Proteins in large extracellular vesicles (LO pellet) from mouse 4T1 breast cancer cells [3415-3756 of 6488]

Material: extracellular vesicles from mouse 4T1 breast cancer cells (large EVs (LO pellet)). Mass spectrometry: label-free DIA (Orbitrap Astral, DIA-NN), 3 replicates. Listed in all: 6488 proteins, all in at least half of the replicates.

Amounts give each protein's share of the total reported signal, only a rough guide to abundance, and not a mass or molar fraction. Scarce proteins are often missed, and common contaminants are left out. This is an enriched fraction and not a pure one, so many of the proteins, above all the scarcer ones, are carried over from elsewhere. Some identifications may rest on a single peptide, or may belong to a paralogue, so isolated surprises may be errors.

Kctd10 [Q922M3]: 22 ppm, known location: nucleus; Rac3 [P60764]: 22 ppm, known location: cytoplasm and endomembrane system; Usp8 [Q80U87]: 22 ppm, known location: cytoplasm and nucleus; Tvp23b [Q9D8T4]: 22 ppm, known location: membrane; Strn4 [P58404]: 22 ppm, known location: cytoplasm and membrane; Tmem79 [Q9D709]: 22 ppm, known location: lysosome and Golgi; Fam107b [Q3TGF2]: 22 ppm; Mios [Q8VE19]: 22 ppm, known location: lysosome; Vkorc1 [Q9CRC0]: 22 ppm, known location: endoplasmic reticulum; Tra2a [Q6PFR5]: 22 ppm, known location: nucleus; Ube2j1 [Q9JJZ4]: 22 ppm, known location: endoplasmic reticulum; Tmem9b [Q9JJR8]: 22 ppm, known location: lysosome and early endosome membrane; Rabgef1 [Q9JM13]: 22 ppm, known location: cytoplasm and early endosome; Sbf2 [E9PXF8]: 22 ppm, known location: cytoplasm and perinuclear region; Uqcc3 [Q8K2T4]: 22 ppm, known location: mitochondrion; Cant1 [Q8VCF1]: 22 ppm, known location: endoplasmic reticulum and Golgi; Rab24 [P35290]: 22 ppm, known location: cytoplasm and cytosol; Thoc6 [Q5U4D9]: 22 ppm, known location: nucleus; Ube2h [P62257]: 22 ppm.
Elmo2 [Q8BHL5]: 22 ppm, known location: cytoplasm and cytosol; Mrpl10 [Q3TBW2]: 22 ppm, known location: mitochondrion; Celf1 [P28659]: 22 ppm, known location: nucleus and cytoplasm; Dennd4c [A6H8H2]: 22 ppm, known location: cytoplasmic vesicle membrane and cell membrane; Gaa [P70699]: 22 ppm, known location: lysosome; Cox15 [Q8BJ03]: 22 ppm, known location: mitochondrion; Fkbp8 [O35465]: 22 ppm, known location: mitochondrion; Atxn2l [Q7TQH0]: 22 ppm, known location: membrane and cytoplasm; Uba5 [Q8VE47]: 22 ppm, known location: cytoplasm and nucleus; Pum2 [Q80U58]: 22 ppm, known location: cytoplasm and cytoplasmic granule; Cmtr1 [Q9DBC3]: 22 ppm, known location: nucleus; Mapk9 [Q9WTU6]: 22 ppm, known location: cytoplasm and nucleus; Dohh [Q99LN9]: 22 ppm; Ikbip [Q9DBZ1]: 22 ppm, known location: endoplasmic reticulum; S100a6 [P14069]: 22 ppm, known location: nucleus and cytoplasm; Nt5c3b [Q3UFY7]: 22 ppm, known location: cytoplasm; Pcnx3 [Q8VI59]: 22 ppm, known location: membrane; Rbm22 [Q8BHS3]: 22 ppm, known location: nucleus and cytoplasm; Nelfcd [Q922L6]: 22 ppm, known location: nucleus.
Smchd1 [Q6P5D8]: 22 ppm, known location: chromosome; Vwa8 [Q8CC88]: 22 ppm, known location: mitochondrion; Acp3 [Q8CE08]: 22 ppm, known location: secreted and cell membrane; Cnpy3 [Q9DAU1]: 22 ppm, known location: endoplasmic reticulum; Elovl5 [Q8BHI7]: 22 ppm, known location: endoplasmic reticulum and cell projection; Prmt7 [Q922X9]: 22 ppm, known location: cytoplasm and cytosol; Washc2 [Q6PGL7]: 22 ppm, known location: early endosome membrane and cell membrane; Mrps27 [Q8BK72]: 22 ppm, known location: cytoplasm and mitochondrion; Cnot3 [Q8K0V4]: 22 ppm, known location: nucleus and cytoplasm; Septin6 [Q9R1T4]: 22 ppm, known location: cytoplasm and cytoskeleton; Enah [Q03173]: 22 ppm, known location: cytoplasm and cytoskeleton; Tcp11l1 [Q8BTG3]: 22 ppm; Sun1 [Q9D666]: 22 ppm, known location: nucleus and cytoplasmic vesicle; Sema4c [Q64151]: 22 ppm, known location: postsynaptic density membrane and cytoplasmic vesicle; Mta1 [Q8K4B0]: 22 ppm, known location: nucleus and cytoplasm; Hars2 [Q99KK9]: 22 ppm, known location: mitochondrion; Heatr5b [Q8C547]: 22 ppm, known location: cytoplasm and perinuclear region; Dtnb [O70585]: 22 ppm, known location: cytoplasm and postsynaptic density; Tma7 [Q8K003]: 22 ppm.
Commd1 [Q8K4M5]: 22 ppm, known location: nucleus and cytoplasm; Phyhip [Q8K0S0]: 22 ppm; Med24 [Q99K74]: 22 ppm, known location: nucleus; Tmem40 [Q4FJU9]: 22 ppm, known location: membrane; Mrps35 [Q8BJZ4]: 22 ppm, known location: mitochondrion; Prrc2a [Q7TSC1]: 22 ppm, known location: cytoplasm and nucleus; Mapk12 [O08911]: 21 ppm, known location: cytoplasm and nucleus; Rnf25 [Q9QZR0]: 21 ppm, known location: cytoplasm; Ppp1r21 [Q3TDD9]: 21 ppm, known location: early endosome; Ccdc43 [Q9CR29]: 21 ppm; Elp6 [Q8BK75]: 21 ppm, known location: cytoplasm and nucleus; Mmp13 [P33435]: 21 ppm, known location: secreted and extracellular space; Map3k4 [O08648]: 21 ppm, known location: cytoplasm and perinuclear region; Commd5 [Q8R395]: 21 ppm, known location: nucleus and cytoplasm; Fkrp [Q8CG64]: 21 ppm, known location: Golgi and secreted; Snx17 [Q8BVL3]: 21 ppm, known location: cytoplasm and early endosome; Xrcc1 [Q60596]: 21 ppm, known location: nucleus and chromosome; Washc1 [Q8VDD8]: 21 ppm, known location: early endosome membrane and recycling endosome membrane; Poglut3 [G5E897]: 21 ppm, known location: endoplasmic reticulum.
Shfl [Q8CAK3]: 21 ppm, known location: cytoplasm and nucleus; Klc2 [O88448]: 21 ppm, known location: cytoplasm and cytoskeleton; Pgm5 [Q8BZF8]: 21 ppm, known location: cell junction and adherens junction; Ppm1g [Q61074]: 21 ppm, known location: nucleus and membrane; Mrpl24 [Q9CQ06]: 21 ppm, known location: mitochondrion; Ctdsp2 [Q8BX07]: 21 ppm, known location: nucleus; Daglb [Q91WC9]: 21 ppm, known location: cell membrane; Aldh8a1 [Q8BH00]: 21 ppm, known location: cytoplasm; Tmx2 [Q9D710]: 21 ppm, known location: endoplasmic reticulum and mitochondrion; Ston1 [Q8CDJ8]: 21 ppm, known location: cytoplasm and membrane; Dpp9 [Q8BVG4]: 21 ppm, known location: cytoplasm and cytosol; Trappc11 [B2RXC1]: 21 ppm, known location: Golgi; Prkra [Q9WTX2]: 21 ppm, known location: cytoplasm and perinuclear region; Ogfr [Q99PG2]: 21 ppm, known location: cytoplasm and nucleus; Lrrk1 [Q3UHC2]: 21 ppm, known location: cytoplasm and cell membrane; Timm10 [P62073]: 21 ppm, known location: mitochondrion; Rpp25l [Q99JH1]: 21 ppm, known location: nucleus; Eml1 [Q05BC3]: 21 ppm, known location: cytoplasm and perinuclear region; Gramd4 [Q8CB44]: 21 ppm, known location: mitochondrion and endoplasmic reticulum.
Kifap3 [P70188]: 21 ppm; Eif2b2 [Q99LD9]: 21 ppm, known location: cytoplasm and cytosol; Bloc1s5 [Q8R015]: 21 ppm; Polr2g [P62488]: 21 ppm, known location: nucleus; Zdhhc13 [Q9CWU2]: 21 ppm, known location: Golgi and cytoplasmic vesicle membrane; Aurkb [O70126]: 21 ppm, known location: nucleus and chromosome; Aqr [Q8CFQ3]: 21 ppm, known location: nucleus and nucleoplasm; Ripor1 [Q68FE6]: 21 ppm, known location: cytoplasm and Golgi; Pnkp [Q9JLV6]: 21 ppm, known location: nucleus; Rnf123 [Q5XPI3]: 21 ppm, known location: cytoplasm; Ube2c [Q9D1C1]: 21 ppm; Amotl1 [Q9D4H4]: 21 ppm, known location: cell junction and tight junction; Akr1e2 [Q9DCT1]: 21 ppm, known location: cytoplasm; Adgrg6 [Q6F3F9]: 21 ppm, known location: cell membrane; L1cam [P11627]: 21 ppm, known location: cell membrane and cell projection; Rnf13 [O54965]: 21 ppm, known location: endoplasmic reticulum and late endosome membrane; Angptl2 [Q9R045]: 21 ppm, known location: secreted; Nubp2 [Q9R061]: 21 ppm, known location: nucleus and cytoplasm; Ube2o [Q6ZPJ3]: 21 ppm, known location: cytoplasm and nucleus.
Xdh [Q00519]: 21 ppm, known location: cytoplasm and peroxisome; Pwp1 [Q99LL5]: 21 ppm, known location: nucleus and nucleolus; Bace1 [P56818]: 21 ppm, known location: cell membrane and Golgi; Tti2 [Q8BGV4]: 21 ppm; Frem1 [Q684R7]: 21 ppm, known location: secreted and extracellular space; Kif1c [O35071]: 21 ppm, known location: cytoplasm and cytoskeleton; Fnbp1 [Q80TY0]: 21 ppm, known location: cytoplasm and cytoskeleton; Pik3c3 [Q6PF93]: 21 ppm, known location: midbody and late endosome; Herc2 [Q4U2R1]: 21 ppm, known location: cytoplasm and cytoskeleton; Pik3r1 [P26450]: 21 ppm; Septin5 [Q9Z2Q6]: 21 ppm, known location: cytoplasm and cytoskeleton; Haus3 [Q8QZX2]: 21 ppm, known location: cytoplasm and cytoskeleton; Oxa1l [Q8BGA9]: 21 ppm, known location: mitochondrion; Coq3 [Q8BMS4]: 21 ppm, known location: mitochondrion; Epdr1 [Q99M71]: 21 ppm, known location: lysosome and secreted; Bola2 [Q8BGS2]: 21 ppm, known location: cytoplasm and nucleus; Gtf2b [P62915]: 21 ppm, known location: nucleus and chromosome; Zc3h10 [Q8R205]: 21 ppm, known location: nucleus; Cog6 [Q8R3I3]: 21 ppm, known location: Golgi.
Ap1s3 [Q7TN05]: 21 ppm, known location: Golgi and cytoplasmic vesicle membrane; Arpc1a [Q9R0Q6]: 21 ppm, known location: cytoplasm and cytoskeleton; Ppp2r1b [Q7TNP2]: 21 ppm; Vcpip1 [Q8CDG3]: 21 ppm, known location: nucleus and cytoplasm; Itgb2 [P11835]: 21 ppm, known location: cell membrane and membrane raft; Slc46a1 [Q6PEM8]: 21 ppm, known location: cell membrane and apical cell membrane; Vps9d1 [Q8C190]: 21 ppm; Nrf1 [Q9WU00]: 21 ppm, known location: nucleus; Clec16a [Q80U30]: 21 ppm, known location: endosome membrane and lysosome; Mark3 [Q03141]: 20 ppm, known location: cell membrane and cell projection; Osmr [O70458]: 20 ppm, known location: membrane; Rin3 [P59729]: 20 ppm, known location: cytoplasm and cytoplasmic vesicle; Map1lc3b [Q9CQV6]: 20 ppm, known location: cytoplasmic vesicle and autophagosome membrane; Mrpl28 [Q9D1B9]: 20 ppm, known location: mitochondrion; Dhx57 [Q6P5D3]: 20 ppm; Ptms [Q9D0J8]: 20 ppm; Peak1 [Q69Z38]: 20 ppm, known location: cytoplasm and cytoskeleton; Utp4 [Q8R2N2]: 20 ppm, known location: nucleus and nucleolus; Srsf6 [Q3TWW8]: 20 ppm, known location: nucleus.
Rmdn3 [Q3UJU9]: 20 ppm, known location: mitochondrion and cytoplasm; Ric8a [Q3TIR3]: 20 ppm, known location: cytoplasm and cell cortex; Kbtbd4 [Q8R179]: 20 ppm; Ddx27 [Q921N6]: 20 ppm, known location: nucleus and nucleolus; Ext2 [P70428]: 20 ppm, known location: Golgi and endoplasmic reticulum; Col1a1 [P11087]: 20 ppm, known location: secreted and extracellular space; Cenpe [Q6RT24]: 20 ppm, known location: cytoplasm and cytoskeleton; Vps53 [Q8CCB4]: 20 ppm, known location: Golgi and endosome membrane; Rab22a [P35285]: 20 ppm, known location: endosome membrane and cell membrane; Slc35a1 [Q61420]: 20 ppm, known location: Golgi; Decr2 [Q9WV68]: 20 ppm, known location: peroxisome; Dhx36 [Q8VHK9]: 20 ppm, known location: nucleus and cytoplasm; Ier3ip1 [Q9CR20]: 20 ppm, known location: endoplasmic reticulum; Coro2a [Q8C0P5]: 20 ppm; Tmem104 [Q3TB48]: 20 ppm, known location: membrane; Krtcap2 [Q5RL79]: 20 ppm, known location: endoplasmic reticulum; Sf3a2 [Q62203]: 20 ppm, known location: nucleus; Mrpl38 [Q8K2M0]: 20 ppm, known location: mitochondrion; Vmp1 [Q99KU0]: 20 ppm, known location: endoplasmic reticulum and cell membrane.
Sdf2 [Q9DCT5]: 20 ppm, known location: secreted; Znf512 [Q69Z99]: 20 ppm, known location: nucleus; Med16 [Q6PGF3]: 20 ppm, known location: nucleus; Irgq [Q8VIM9]: 20 ppm, known location: lysosome and cytoplasmic vesicle; Rpp38 [Q80UU2]: 20 ppm, known location: nucleus and nucleolus; Avl9 [Q80U56]: 20 ppm, known location: recycling endosome and membrane; Ndufa8 [Q9DCJ5]: 20 ppm, known location: mitochondrion; Phactr4 [Q501J7]: 20 ppm, known location: cytoplasm and cell projection; Dynlt3 [P56387]: 20 ppm, known location: nucleus and cytoplasm; Trrap [Q80YV3]: 20 ppm, known location: nucleus; Cyld [Q80TQ2]: 20 ppm, known location: cytoplasm and perinuclear region; Soat1 [Q61263]: 20 ppm, known location: endoplasmic reticulum; Slc12a6 [Q924N4]: 20 ppm, known location: cell membrane and basolateral cell membrane; Fuca2 [Q99KR8]: 20 ppm, known location: secreted; Cstf1 [Q99LC2]: 20 ppm, known location: nucleus; Bdkrb2 [P32299]: 20 ppm, known location: cell membrane; Hmox1 [P14901]: 20 ppm, known location: endoplasmic reticulum; Clpb [Q60649]: 20 ppm, known location: mitochondrion; Mboat7 [Q8CHK3]: 20 ppm, known location: endoplasmic reticulum.
Nqo2 [Q9JI75]: 20 ppm, known location: cytoplasm; Ankzf1 [Q80UU1]: 20 ppm, known location: cytoplasm; Ppp1r14b [Q62084]: 20 ppm, known location: cytoplasm; Lyar [Q08288]: 20 ppm, known location: nucleus and nucleolus; Parp14 [Q2EMV9]: 20 ppm, known location: nucleus and cytoplasm; Frmd4a [Q8BIE6]: 20 ppm, known location: cytoplasm and cytoskeleton; Gbe1 [Q9D6Y9]: 20 ppm; Crat [P47934]: 20 ppm, known location: endoplasmic reticulum and peroxisome; Cox6a1 [P43024]: 20 ppm, known location: mitochondrion; Ephx2 [P34914]: 20 ppm, known location: cytoplasm and peroxisome; Cnot6l [Q8VEG6]: 20 ppm, known location: cytoplasm and nucleus; Gstm3 [P19639]: 20 ppm, known location: cytoplasm; Anapc2 [Q8BZQ7]: 20 ppm; Psmd10 [Q9Z2X2]: 20 ppm, known location: cytoplasm and nucleus; Pltp [P55065]: 20 ppm, known location: secreted and nucleus; Ptpn1 [P35821]: 20 ppm, known location: endoplasmic reticulum; Thada [A8C756]: 20 ppm; Trp53i11 [Q4QQM4]: 20 ppm, known location: membrane; Mindy1 [Q76LS9]: 20 ppm.
Ccdc102a [Q3TMW1]: 20 ppm; Hectd3 [Q3U487]: 20 ppm, known location: cytoplasm and perinuclear region; Dock8 [Q8C147]: 19 ppm, known location: cytoplasm and cell membrane; Ppm1b [P36993]: 19 ppm, known location: cytoplasm and cytosol; Dhcr24 [Q8VCH6]: 19 ppm, known location: endoplasmic reticulum and Golgi; Trim26 [Q99PN3]: 19 ppm, known location: cytoplasm and nucleus; Hsd17b7 [O88736]: 19 ppm, known location: endoplasmic reticulum; Sppl2b [Q3TD49]: 19 ppm, known location: cell membrane and Golgi; Tbl1x [Q9QXE7]: 19 ppm, known location: nucleus; Adgre5 [Q9Z0M6]: 19 ppm, known location: cell membrane and secreted; Cdc42ep1 [Q91W92]: 19 ppm, known location: endomembrane system and cytoplasm; Abtb3 [Q6GQW0]: 19 ppm, known location: membrane; Tmem87b [Q8BKU8]: 19 ppm, known location: Golgi; Nup133 [Q8R0G9]: 19 ppm, known location: nucleus and nuclear pore complex; Syne3 [Q4FZC9]: 19 ppm, known location: nucleus and rough endoplasmic reticulum; Znf511 [Q6P0X2]: 19 ppm, known location: nucleus; Dnaaf5 [B9EJR8]: 19 ppm, known location: cytoplasm and cytoplasmic granule; Fermt3 [Q8K1B8]: 19 ppm, known location: cell projection and podosome; Mthfd2 [P18155]: 19 ppm, known location: mitochondrion.
Qsox2 [Q3TMX7]: 19 ppm, known location: membrane; Surf1 [P09925]: 19 ppm, known location: mitochondrion; Spg7 [Q3ULF4]: 19 ppm, known location: mitochondrion; Arhgef16 [Q3U5C8]: 19 ppm, known location: cytoplasm; Anapc7 [Q9WVM3]: 19 ppm, known location: cytoplasm and cytoskeleton; Lamtor3 [O88653]: 19 ppm, known location: late endosome membrane; Tmem184a [Q3UFJ6]: 19 ppm, known location: cell membrane and cytoplasm; Pak1ip1 [Q9DCE5]: 19 ppm, known location: nucleus and nucleolus; Cbr4 [Q91VT4]: 19 ppm, known location: mitochondrion; Wdfy1 [E9Q4P1]: 19 ppm, known location: early endosome; Mtpap [Q9D0D3]: 19 ppm, known location: cytoplasm and mitochondrion; Vps37b [Q8R0J7]: 19 ppm, known location: late endosome membrane; Lig1 [P37913]: 19 ppm, known location: nucleus; Dpy19l1 [A6X919]: 19 ppm, known location: endoplasmic reticulum; Zfr [O88532]: 19 ppm, known location: nucleus and cytoplasm; Armc1 [Q9D7A8]: 19 ppm, known location: cytoplasm and mitochondrion; Efemp2 [Q9WVJ9]: 19 ppm, known location: secreted and extracellular space; Mrps30 [Q9D0G0]: 19 ppm, known location: mitochondrion; Gpat3 [Q8C0N2]: 19 ppm, known location: endoplasmic reticulum.
Atl2 [Q6PA06]: 19 ppm, known location: endoplasmic reticulum; Gtf2a2 [Q80ZM7]: 19 ppm, known location: nucleus; Ubr1 [O70481]: 19 ppm, known location: cytoplasm and cytosol; Baiap2l1 [Q9DBJ3]: 19 ppm, known location: cytoplasm and cytoskeleton; Med14 [A2ABV5]: 19 ppm, known location: nucleus; Plod1 [Q9R0E2]: 19 ppm, known location: rough endoplasmic reticulum membrane; Phax [Q9JJT9]: 19 ppm, known location: nucleus and nucleoplasm; Med17 [Q8VCD5]: 19 ppm, known location: nucleus; Stk25 [Q9Z2W1]: 19 ppm, known location: cytoplasm and Golgi; Larp7 [Q05CL8]: 19 ppm, known location: nucleus and nucleoplasm; Itpr1 [P11881]: 19 ppm, known location: endoplasmic reticulum and cytoplasmic vesicle; Lzic [Q8K3C3]: 19 ppm; Zbtb8os [Q505B7]: 19 ppm; Nr3c1 [P06537]: 19 ppm, known location: cytoplasm and nucleus; Gadd45gip1 [Q9CR59]: 19 ppm, known location: mitochondrion and nucleus; Srsf2 [Q62093]: 19 ppm, known location: nucleus and nucleoplasm; Vma12 [Q5SYH2]: 19 ppm, known location: cytoplasmic vesicle and copi-coated vesicle membrane; Ash2l [Q91X20]: 19 ppm, known location: nucleus; Guf1 [Q8C3X4]: 19 ppm, known location: mitochondrion.
Tm7sf3 [Q9CRG1]: 19 ppm, known location: cell membrane; Prim2 [P33610]: 19 ppm; Exosc10 [P56960]: 19 ppm, known location: cytoplasm and nucleus; Slc25a20 [Q9Z2Z6]: 19 ppm, known location: mitochondrion; Exoc6 [Q8R313]: 19 ppm, known location: cytoplasm and perinuclear region; Gapdhs [Q64467]: 19 ppm, known location: cytoplasm; Dcaf1 [Q80TR8]: 19 ppm, known location: cytoplasm and nucleus; Mrpl4 [Q9DCU6]: 19 ppm, known location: mitochondrion; Ccar1 [Q8CH18]: 19 ppm, known location: cytoplasm and perinuclear region; Ankrd46 [Q8BTZ5]: 19 ppm, known location: membrane; Klhdc8a [Q91XA8]: 19 ppm; Hibch [Q8QZS1]: 19 ppm, known location: mitochondrion; Gmip [Q6PGG2]: 19 ppm; Tut7 [Q5BLK4]: 19 ppm, known location: cytoplasm; Reep6 [Q9JM62]: 19 ppm, known location: endoplasmic reticulum and cytoplasmic vesicle; Nelfb [Q8C4Y3]: 19 ppm, known location: nucleus; Rbpj [P31266]: 19 ppm, known location: nucleus and cytoplasm; Evc2 [Q8K1G2]: 19 ppm, known location: cell membrane and cytoplasm; Tmem106a [Q8VC04]: 19 ppm, known location: cell membrane.
Rce1 [P57791]: 19 ppm, known location: endoplasmic reticulum; Mmut [P16332]: 19 ppm, known location: mitochondrion and cytoplasm; Wbp11 [Q923D5]: 19 ppm, known location: nucleus and cytoplasm; Rnf157 [Q3TEL6]: 19 ppm, known location: cytoplasm; Plekha7 [Q3UIL6]: 19 ppm, known location: cell junction and adherens junction; Nbeal2 [Q6ZQA0]: 19 ppm, known location: endoplasmic reticulum; Mtss1 [Q8R1S4]: 19 ppm, known location: cytoplasm and cytoskeleton; Dhx8 [A2A4P0]: 19 ppm, known location: nucleus; Decr1 [Q9CQ62]: 19 ppm, known location: mitochondrion; Ubxn7 [Q6P5G6]: 19 ppm, known location: nucleus; Ralbp1 [Q62172]: 19 ppm, known location: cell membrane and cytoplasm; Sqle [P52019]: 19 ppm, known location: microsome membrane and endoplasmic reticulum; Specc1l [Q2KN98]: 19 ppm, known location: cytoplasm and cytoskeleton; Rpap1 [Q80TE0]: 19 ppm, known location: nucleus; Mmgt1 [Q8K273]: 19 ppm, known location: endoplasmic reticulum and Golgi; Ly6e [Q64253]: 19 ppm, known location: cell membrane; Hpf1 [Q8CFE2]: 19 ppm, known location: chromosome and nucleus; Phpt1 [Q9DAK9]: 19 ppm, known location: cytoplasm; Iqsec1 [Q8R0S2]: 19 ppm, known location: cytoplasm and nucleus.
Atrn [Q9WU60]: 19 ppm, known location: cell membrane; Kctd3 [Q8BFX3]: 19 ppm, known location: cell membrane; Calcoco1 [Q8CGU1]: 19 ppm, known location: cytoplasm and nucleus; Urod [P70697]: 19 ppm, known location: cytoplasm and cytosol; Itga7 [Q61738]: 19 ppm, known location: membrane; Dctn5 [Q9QZB9]: 19 ppm, known location: cytoplasm and cytoskeleton; Cysrt1 [Q9D1E4]: 19 ppm, known location: cornified envelope; Ddx47 [Q9CWX9]: 19 ppm, known location: nucleus and nucleolus; Chchd4 [Q8VEA4]: 19 ppm, known location: mitochondrion; Gan [Q8CA72]: 19 ppm, known location: cytoplasm and cytoskeleton; Eif4g3 [Q80XI3]: 19 ppm; Klhl22 [Q99JN2]: 19 ppm, known location: cytoplasm and cytosol; Mcat [Q8R3F5]: 18 ppm, known location: mitochondrion; Fam20b [Q8VCS3]: 18 ppm, known location: Golgi; Tmem50b [Q9D1X9]: 18 ppm, known location: endoplasmic reticulum and Golgi; Lpp [Q8BFW7]: 18 ppm, known location: nucleus and cytoplasm; Isy1 [Q69ZQ2]: 18 ppm, known location: nucleus; Ipo13 [Q8K0C1]: 18 ppm, known location: cytoplasm and nucleus; Alkbh5 [Q3TSG4]: 18 ppm, known location: nucleus.
Inpp5k [Q8C5L6]: 18 ppm, known location: endoplasmic reticulum and cytoplasm; Hmgcl [P38060]: 18 ppm, known location: mitochondrion and peroxisome; Thsd4 [Q3UTY6]: 18 ppm, known location: secreted and extracellular space; Acin1 [Q9JIX8]: 18 ppm, known location: nucleus and nucleoplasm; Supt5h [O55201]: 18 ppm, known location: nucleus; Dph2 [Q9CR25]: 18 ppm; Smarcb1 [Q9Z0H3]: 18 ppm, known location: nucleus; Ccdc51 [Q3URS9]: 18 ppm, known location: mitochondrion; Scly [Q9JLI6]: 18 ppm, known location: cytoplasm and cytosol; Gbp6 [A0A0G2JDV3]: 18 ppm, known location: cytoplasmic vesicle; Serpinf1 [P97298]: 18 ppm, known location: secreted and melanosome; Palm [Q9Z0P4]: 18 ppm, known location: cell membrane and cell projection; Ntan1 [Q64311]: 18 ppm, known location: cytoplasm; Sipa1l3 [G3X9J0]: 18 ppm, known location: apical cell membrane; Tmem59 [Q9QY73]: 18 ppm, known location: late endosome membrane and lysosome; Pawr [Q925B0]: 18 ppm, known location: cytoplasm and nucleus; Vps52 [Q8C754]: 18 ppm, known location: Golgi and endosome membrane; Pls1 [Q3V0K9]: 18 ppm, known location: cytoplasm and cell projection; Mrps26 [Q80ZS3]: 18 ppm, known location: mitochondrion.